Gallus gallus WDR75, Uncharacterized protein [A0A1D5P786]

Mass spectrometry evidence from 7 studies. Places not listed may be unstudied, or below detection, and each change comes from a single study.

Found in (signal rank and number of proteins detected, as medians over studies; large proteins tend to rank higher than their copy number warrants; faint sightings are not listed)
• DT40 cells  rank 1600 of 5100 (2 studies, 1400 to 1800)
• midbrain  rank 1900 of 5800 (1 study)
• chondrogenic micromass culture  rank 2400 of 5900 (1 study)
• bursa of Fabricius (Gallus gallus with Reticuloendotheliosis virus)  rank 2700 of 5600 (1 study)

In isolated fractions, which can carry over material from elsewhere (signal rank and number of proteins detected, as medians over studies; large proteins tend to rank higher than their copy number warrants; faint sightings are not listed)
• cultured cells, chromosome scaffold  rank 9 of 300 (1 study)
• DT40 cells, chromatin  rank 76 of 4200 (1 study)

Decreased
• day 6 vs day 1 of chondrogenic culture — chondrogenic micromass cultures from chicken embryonic limb bud chondroprogenitor cells — 1.7x (n=3)

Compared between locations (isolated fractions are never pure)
• migrasomes (collagen) vs cell body — Gallus gallus embryo cells — 1.6x lower (n=3)
• migrasomes (trypsin) vs cell body — Gallus gallus embryo cells — 1.5x lower (n=2)